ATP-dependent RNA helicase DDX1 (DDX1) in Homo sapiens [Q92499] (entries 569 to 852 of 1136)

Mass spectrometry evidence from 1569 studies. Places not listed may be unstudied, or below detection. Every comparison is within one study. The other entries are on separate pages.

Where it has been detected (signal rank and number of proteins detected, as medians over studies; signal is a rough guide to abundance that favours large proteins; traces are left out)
- RPTEC/TERT1 cells | rank 550 of 3300 (2 studies, 520 to 570)
- iPSC-derived midbrain progenitor cells | rank 780 of 6700 (1 study)
- CD8+ T cell clones | rank 510 of 2800 (1 study)
- MDA-MB-231 cells | rank 610 of 4100 (40 studies, middle half 420 to 750)
- MelJuSo cells | rank 680 of 5000 (2 studies, 610 to 740)
- PC-3 and PC-3M cells | rank 490 of 2600 (1 study)
- HPAC cells | rank 470 of 2400 (3 studies, 380 to 530)
- skin-derived mast cells | rank 610 of 4100 (1 study)
- kidney cortex | rank 530 of 3100 (3 studies, 520 to 700)
- middle temporal gyrus | rank 550 of 3200 (1 study)
- synovial fibroblasts | rank 610 of 4100 (2 studies, 340 to 880)
- dermal fibroblasts | rank 700 of 5300 (10 studies, middle half 540 to 740)
- colorectal tumor | rank 610 of 4000 (5 studies, 300 to 2500)
- exocrine pancreas parenchyma | rank 480 of 2500 (1 study)
- endothelial colony forming cells | rank 880 of 8300 (1 study)
- ileum | rank 580 of 3500 (1 study)
- endometrium | rank 610 of 4000 (1 study)
- cardiac microtissue | rank 560 of 3300 (1 study)
- thyroid gland | rank 630 of 4100 (2 studies, 470 to 780)
- AML cells | rank 740 of 5800 (4 studies, 200 to 940)
- HPAF-II cells | rank 510 of 2700 (3 studies, 480 to 540)
- iPSC-derived dopaminergic neurons | rank 910 of 8800 (1 study)
- epidermal keratinocytes | rank 530 of 2900 (3 studies, 340 to 1500)
- muscle-tendon tissue | rank 540 of 3000 (1 study)
- CFPAC-1 cells | rank 460 of 2200 (2 studies, 380 to 540)
- bone marrow mesenchymal progenitor cells | rank 580 of 3500 (1 study)
- cardiac organoids | rank 710 of 5200 (2 studies, 680 to 750)
- HFF cells infected with parasites (Toxoplasma gondii with Homo sapiens) | rank 620 of 4000 (1 study)
- meningioma | rank 400 of 1600 (2 studies, 190 to 600)
- OV231 cells | rank 840 of 7200 (1 study)
- SK-N-BE(2)-C cells | rank 680 of 4700 (1 study)
- MEG-01 cells | rank 850 of 7300 (2 studies, 510 to 1200)
- RMG-1 cells | rank 500 of 2500 (1 study)
- granulosa cells | rank 630 of 4000 (4 studies, 280 to 1100)
- OMM2.3 cells | rank 570 of 3300 (1 study)
- prefrontal cortex | rank 710 of 5000 (2 studies, 490 to 920)
- HMy2.C1R cells | rank 880 of 7700 (1 study)
- urinary bladder | rank 560 of 3100 (2 studies, 320 to 790)
- OCI cells | rank 540 of 2900 (1 study)
- RT-112 cells | rank 510 of 2600 (2 studies, 220 to 800)
- iPSC-derived midbrain dopaminergic neurons | rank 830 of 6800 (2 studies, 740 to 920)
- pancreatic cancer cells | rank 800 of 6300 (3 studies, 550 to 820)
- umbilical vein endothelial cells | rank 650 of 4100 (6 studies, 390 to 940)
- vertebra | rank 770 of 5700 (1 study)
- C1R cells | rank 480 of 2200 (1 study)
- RCC4 cells | rank 810 of 6300 (1 study)
- A2780 cells | rank 800 of 6100 (4 studies, 240 to 860)
- stratum corneum | rank 610 of 3500 (1 study)
- C-33 A cells | rank 380 of 1400 (1 study)
- NCI-H660 cells | rank 1000 of 9500 (1 study)
- MV4-11 cells | rank 820 of 6300 (6 studies, 350 to 1200)
- 3D bone model | rank 600 of 3300 (1 study)
- SK-BR-3 cells | rank 780 of 5600 (3 studies, 150 to 1700)
- LNCaP-abl cells | rank 450 of 1900 (1 study)
- hCMEC/D3 cells | rank 770 of 5500 (2 studies, 670 to 870)
- pancreatic tumor epithelium | rank 590 of 3200 (1 study)
- SK-MEL-2 cells | rank 840 of 6600 (1 study)
- H226 cells | rank 590 of 3100 (1 study)
- T cells | rank 640 of 3700 (7 studies, 420 to 830)
- adrenal medulla | rank 520 of 2400 (1 study)
- PL45 cells | rank 520 of 2500 (1 study)
- CHLA-266 cells | rank 550 of 2700 (1 study)
- lung | rank 600 of 3200 (10 studies, middle half 460 to 900)
- skeletal muscle myotubes | rank 620 of 3400 (2 studies, 300 to 930)
- THP-1 cells | rank 700 of 4400 (20 studies, middle half 480 to 770)
- hippocampus | rank 680 of 4100 (4 studies, 470 to 3000)
- transplanted colon organoids | rank 720 of 4700 (1 study)
- HGEK-16 gingival keratinocytes (Homo sapiens with Aggregatibacter aphrophilus with Aggregatibacter actinomycetemcomitans) | rank 610 of 3300 (1 study)
- triple-negative breast cancer cells | rank 510 of 2300 (1 study)
- gingival fibroblasts (Homo sapiens with Human alphaherpesvirus 1) | rank 780 of 5200 (1 study)
- THP-1 macrophages | rank 680 of 4000 (10 studies, middle half 440 to 870)
- SK-MEL-239 cells | rank 740 of 4700 (1 study)
- IMR-90 cells | rank 940 of 7500 (1 study)
- low-density neutrophils | rank 620 of 3200 (1 study)
- small airway | rank 560 of 2600 (1 study)
- OVSAHO cells | rank 770 of 5000 (1 study)
- H441 cells | rank 950 of 7600 (3 studies, 550 to 980)
- SUP-T1 cells | rank 570 of 2700 (2 studies, 410 to 730)
- colon cancer cells | rank 860 of 6100 (1 study)
- OE33 cells | rank 740 of 4600 (2 studies, 460 to 1000)
- HK-2 cells | rank 760 of 4600 (2 studies, 740 to 780)
- MDA-MB-435 cells | rank 500 of 2000 (1 study)
- HGEK-16 gingival keratinocytes | rank 620 of 3100 (1 study)
- brain | rank 770 of 4700 (5 studies, 470 to 1600)
- SUIT-2 cells | rank 540 of 2300 (2 studies, 510 to 570)
- NBL-S cells | rank 700 of 3900 (1 study)
- mature monocyte-derived dendritic cells | rank 700 of 3800 (1 study)
- high-grade glioma | rank 660 of 3500 (2 studies, 560 to 770)
- RPMI-8226 cells | rank 790 of 4900 (3 studies, 230 to 870)
- MOLM-13 cells | rank 790 of 4800 (4 studies, 320 to 1100)
- HT-1080 cells | rank 810 of 5000 (5 studies, 320 to 850)
- olfactory bulb | rank 630 of 3000 (2 studies, 500 to 760)
- HGEK-16 gingival keratinocytes (Homo sapiens with Aggregatibacter actinomycetemcomitans) | rank 660 of 3300 (1 study)
- induced hepatocytes | rank 880 of 5900 (1 study)
- pancreatic ductal adenocarcinoma xenograft (Homo sapiens with Mus musculus) | rank 610 of 2800 (1 study)
- prostate | rank 580 of 2500 (3 studies, 350 to 990)
- CaOV3 cells | rank 820 of 5000 (1 study)
- cholangiocytes | rank 1000 of 7500 (1 study)
- PANC-1 and stellate cell co-culture | rank 540 of 2200 (1 study)
- myoblasts | rank 600 of 2700 (2 studies, 310 to 900)
- thoracic aorta | rank 960 of 6800 (1 study)
- liver spheroids | rank 710 of 3700 (2 studies, 560 to 860)
- cardiac fibroblasts | rank 660 of 3200 (2 studies, 510 to 810)
- bone marrow stromal cells | rank 620 of 2800 (2 studies, 490 to 750)
- gastric tumor stroma | rank 460 of 1500 (1 study)
- olfactory neuroepithelial cells | rank 650 of 2900 (1 study)
- dorsolateral prefrontal cortex | rank 640 of 2800 (1 study)
- Hs 766T cells | rank 590 of 2400 (2 studies, 540 to 640)
- temporal cortex | rank 840 of 4800 (2 studies, 530 to 1100)
- HGEK-16 gingival keratinocytes (Homo sapiens with Aggregatibacter aphrophilus) | rank 700 of 3300 (1 study)
- heart left ventricle | rank 680 of 3100 (5 studies, 350 to 1600)
- LGG275 astrocytoma cells | rank 890 of 5300 (1 study)
- HMEC-1 cells | rank 710 of 3300 (1 study)
- liver metastasis | rank 1000 of 7000 (1 study)
- skin | rank 720 of 3400 (11 studies, middle half 590 to 810)
- prostate cancer organoids | rank 1000 of 7100 (1 study)
- chorionic villi | rank 420 of 1100 (2 studies, 360 to 470)
- KURAMOCHI cells | rank 890 of 5100 (1 study)
- MDA-MB-415 cells | rank 790 of 4000 (1 study)
- esophagus | rank 660 of 2800 (6 studies, 400 to 1600)
- iPSC-derived neural stem cells (Homo sapiens with Zika virus) | rank 490 of 1500 (1 study)
- bone marrow | rank 790 of 3800 (2 studies, 570 to 1000)
- choroid plexus organoids | rank 1000 of 6300 (1 study)
- rectal cancer | rank 810 of 4000 (1 study)
- lung airway cells | rank 490 of 1500 (1 study)
- UMRC-2 cells | rank 630 of 2400 (1 study)
- kidney | rank 720 of 3100 (8 studies, middle half 600 to 770)
- NCI-H292 cells | rank 580 of 2000 (1 study)
- SK-HEP-1 cells | rank 790 of 3600 (1 study)
- hepatic progenitor cells | rank 760 of 3400 (1 study)
- colon goblet cells | rank 1100 of 6800 (1 study)
- glioblastoma stem cells | rank 710 of 2900 (2 studies, 400 to 1000)
- adipose tissue mast cells | rank 710 of 3000 (1 study)
- skeletal muscle organoids | rank 400 of 920 (1 study)
- epidermis | rank 630 of 2300 (3 studies, 450 to 850)
- ovary | rank 790 of 3600 (2 studies, 670 to 910)
- head and neck squamous cell carcinoma tumor | rank 1300 of 9200 (1 study)
- LN-18 cells | rank 630 of 2300 (1 study)
- colon submucosa/wall | rank 730 of 3000 (1 study)
- spleen | rank 760 of 3200 (1 study)
- Hs68 cells | rank 450 of 1200 (1 study)
- EBC-1 cells | rank 940 of 5000 (2 studies, 780 to 1100)
- iPSC-derived macrophages | rank 900 of 4500 (4 studies, 730 to 1100)
- esophageal epithelium | rank 670 of 2500 (1 study)
- olfactory mucosa | rank 780 of 3300 (1 study)
- MDA-MB-436 cells | rank 540 of 1600 (1 study)
- pancreatic stroma | rank 600 of 2000 (1 study)
- OCI-AML2 cells | rank 990 of 5200 (2 studies, 410 to 1600)
- differentiated SH-SY5Y cells | rank 500 of 1300 (1 study)
- primary hepatocytes | rank 1000 of 5400 (2 studies, 970 to 1000)
- HCC1937 cells | rank 880 of 4100 (1 study)
- epidermis of skin equivalent | rank 840 of 3700 (1 study)
- H292 cells | rank 570 of 1700 (1 study)
- skin mast cells | rank 750 of 2900 (1 study)
- THP-1 cells (Homo sapiens with Mycobacterium marinum) | rank 770 of 3100 (1 study)
- tumor-associated macrophages | rank 950 of 4700 (2 studies, 750 to 1200)
- WM-266-4 cells | rank 690 of 2500 (1 study)
- BEAS-2B cells | rank 1000 of 5100 (2 studies, 620 to 1400)
- OSU-CLL cells | rank 410 of 840 (1 study)
- cytotrophoblast progenitor cells | rank 770 of 2900 (1 study)
- SiHa cells | rank 540 of 1400 (1 study)
- microglia | rank 1200 of 7200 (1 study)
- umbilical artery | rank 320 of 500 (1 study)
- oral squamous cell carcinoma | rank 970 of 4600 (1 study)
- bile duct | rank 980 of 4600 (1 study)
- iPSC-derived neural stem cells | rank 560 of 1500 (1 study)
- iPSC-derived neural stem cells (Homo sapiens with Dengue virus) | rank 560 of 1500 (1 study)
- monocyte-derived mature dendritic cells (Homo sapiens with Human alphaherpesvirus 2) | rank 900 of 3900 (1 study)
- KGN cells | rank 920 of 4100 (3 studies, 600 to 960)
- menstrual blood-derived mesenchymal stem cells | rank 520 of 1300 (1 study)
- CD4+ CAR-T cells | rank 1000 of 5100 (1 study)
- Capan-2 cells | rank 720 of 2400 (3 studies, 630 to 860)
- SU-DIPGXIII cells | rank 750 of 2600 (1 study)
- intermediate monocytes | rank 940 of 4100 (1 study)
- monocyte-derived mature dendritic cells (Homo sapiens with Human alphaherpesvirus 1) | rank 920 of 3900 (1 study)
- melanoma tumor | rank 770 of 2700 (1 study)
- tonsil | rank 900 of 3600 (2 studies, 880 to 910)
- CD8+ CAR-T cells | rank 1200 of 6400 (1 study)
- motor cortex | rank 830 of 3000 (1 study)
- substantia nigra | rank 860 of 3200 (4 studies, 640 to 1100)
- epithelium overlying fibroblastic foci | rank 760 of 2500 (1 study)
- frontal cortex | rank 900 of 3500 (6 studies, 390 to 1700)
- pancreatic tumor stroma | rank 670 of 1900 (1 study)
- circulating osteoprogenitor cells | rank 810 of 2900 (1 study)
- left atrial appendage | rank 710 of 2200 (1 study)
- mature monocyte-derived dendritic cells (Homo sapiens with human herpesvirus 2) | rank 950 of 3800 (1 study)
- iPSC-derived skeletal muscle cells | rank 520 of 1200 (1 study)
- lung adenocarcinoma cells | rank 1300 of 7100 (2 studies, 1100 to 1500)
- adrenal gland | rank 1200 of 6300 (3 studies, 420 to 1500)
- iPSC-derived microglia | rank 1100 of 4800 (4 studies, 900 to 1200)
- HFE145 cells | rank 760 of 2400 (1 study)
- infrarenal aorta | rank 750 of 2300 (1 study)
- liver | rank 1100 of 4700 (21 studies, middle half 880 to 1200)
- skeletal muscle fibers | rank 740 of 2300 (6 studies, 630 to 990)
- skull | rank 1000 of 4200 (2 studies, 800 to 1200)
- right ventricle myocardium | rank 800 of 2600 (1 study)
- monocyte-derived mature dendritic cells | rank 980 of 3900 (1 study)
- BPH1 cells | rank 630 of 1600 (1 study)
- HepaRG cells | rank 740 of 2200 (3 studies, 380 to 880)
- occipital cortex | rank 980 of 3800 (1 study)
- ascending colon | rank 760 of 2300 (1 study)
- brainstem | rank 1000 of 4000 (1 study)
- MKN45 cells | rank 790 of 2400 (1 study)
- HSC-6 cells | rank 920 of 3200 (1 study)
- white matter | rank 720 of 2000 (6 studies, 370 to 870)
- amygdala | rank 670 of 1700 (1 study)
- neutrophils | rank 890 of 3100 (4 studies, 740 to 1300)
- fibroblastic foci | rank 720 of 2000 (2 studies, 640 to 810)
- heart | rank 850 of 2800 (5 studies, 680 to 1100)
- pancreatic cancer cell lines | rank 960 of 3500 (1 study)
- hepatocyte spheroids | rank 920 of 3200 (3 studies, 900 to 1000)
- NUGC-4 cells | rank 790 of 2300 (1 study)
- type 2 skeletal muscle fibers | rank 720 of 1900 (1 study)
- H1688 cells | rank 770 of 2200 (1 study)
- subcutaneous adipose tissue | rank 920 of 3100 (4 studies, 740 to 1300)
- monocyte-derived macrophages | rank 1000 of 3900 (10 studies, middle half 790 to 1300)
- blood neutrophils | rank 990 of 3500 (10 studies, middle half 910 to 1300)
- tumor interstitial fluid | rank 630 of 1400 (2 studies, 290 to 970)
- lymph node | rank 760 of 2000 (1 study)
- gingiva | rank 640 of 1400 (1 study)
- right atrial appendage | rank 1100 of 3900 (1 study)
- testicular peritubular cells | rank 870 of 2600 (2 studies, 770 to 970)
- monocytes | rank 930 of 2900 (4 studies, 910 to 1000)
- placenta | rank 690 of 1600 (3 studies, 470 to 780)
- QH cells | rank 1000 of 3500 (1 study)
- myotubes | rank 870 of 2500 (3 studies, 690 to 940)
- mature monocyte-derived dendritic cells (Homo sapiens with human herpesvirus 1) | rank 1100 of 3800 (1 study)
- sperm | rank 1200 of 4500 (6 studies, 790 to 2300)
- soleus muscle | rank 1200 of 4700 (2 studies, 790 to 1600)
- meninges | rank 920 of 2800 (2 studies, 890 to 950)
- hepatocytes | rank 1100 of 3500 (7 studies, 760 to 1500)
- tear fluid | rank 970 of 3000 (5 studies, 550 to 1500)
- C3A cells | rank 1000 of 3400 (1 study)
- uterine fluid | rank 880 of 2400 (1 study)
- mammary gland | rank 550 of 950 (1 study)
- monocytes (Homo sapiens with Zika virus) | rank 960 of 2800 (1 study)
- visceral adipose tissue | rank 860 of 2300 (3 studies, 660 to 1100)
- upper respiratory tract swabs (Homo sapiens with Severe acute respiratory syndrome coronavirus 2) | rank 640 of 1200 (1 study)
- jejunal enterocytes | rank 1400 of 6200 (1 study)
- temporal lobe | rank 1100 of 3800 (1 study)
- intestinal organoid monolayers (Homo sapiens with microbial community) | rank 1500 of 6300 (1 study)
- intrahepatic cholangiocarcinoma cell lines | rank 950 of 2700 (1 study)
- hepatocyte-like cells | rank 1100 of 3300 (1 study)
- SNU-475 cells | rank 590 of 1000 (1 study)
- skeletal muscle | rank 860 of 2100 (16 studies, middle half 680 to 1200)
- endometrial organoids | rank 610 of 1100 (1 study)
- cerebellar cortex | rank 720 of 1500 (1 study)
- amnion | rank 870 of 2100 (1 study)
- platelets | rank 1100 of 3500 (5 studies, 930 to 1900)
- MUTZ-3 cells | rank 1200 of 4200 (1 study)
- left ventricle myocardium | rank 990 of 2700 (2 studies, 650 to 1300)
- jejunal mucosa | rank 1500 of 6400 (1 study)
- jejunal enteroids | rank 1600 of 6700 (1 study)
- SUIT-2.028 cells | rank 800 of 1700 (1 study)
- myocardium | rank 1000 of 2800 (1 study)
- mature scar | rank 730 of 1400 (1 study)
- aortic valve | rank 1200 of 3800 (1 study)
- Huh-7 Lunet cells | rank 1000 of 2700 (1 study)
- type 1 skeletal muscle fibers | rank 850 of 1900 (1 study)
- CuFi-5 cells | rank 1200 of 3700 (1 study)
- dermis | rank 940 of 2300 (3 studies, 560 to 1000)
- PEO1 cells | rank 1600 of 6300 (1 study)
- oral squamous cell carcinoma tissue | rank 820 of 1700 (1 study)
- bronchoalveolar lavage fluid | rank 1100 of 3200 (2 studies, 1100 to 1200)
- macrophages | rank 1200 of 3600 (2 studies, 980 to 1400)
- amniotic fluid cells | rank 1000 of 2700 (1 study)
- ileal surface epithelium | rank 660 of 1100 (1 study)
- sonicate fluid | rank 1100 of 2700 (1 study)
- thyroid | rank 930 of 1900 (3 studies, 560 to 1300)
- lung alveoli | rank 870 of 1700 (1 study)
- trigeminal ganglion | rank 1000 of 2300 (1 study)
- bone marrow reticulocytes | rank 900 of 1700 (1 study)
- thrombus | rank 1000 of 2300 (1 study)
- proximal colon | rank 860 of 1600 (1 study)
- intervertebral disc (Homo sapiens with Mycobacterium tuberculosis) | rank 810 of 1400 (1 study)
- distal colon | rank 880 of 1600 (1 study)
- blood platelets | rank 1100 of 2600 (4 studies, 840 to 1300)
- parietal cortex | rank 1400 of 3700 (1 study)
- embryo | rank 780 of 1200 (1 study)
- monocyte-derived dendritic cells | rank 1000 of 2100 (1 study)
- Huh7 cells (Homo sapiens with Zika virus) | rank 1000 of 1800 (1 study)
- BJ fibroblasts | rank 1200 of 2500 (1 study)
- terminal ileum | rank 940 of 1500 (1 study)
- appendix | rank 1100 of 2000 (1 study)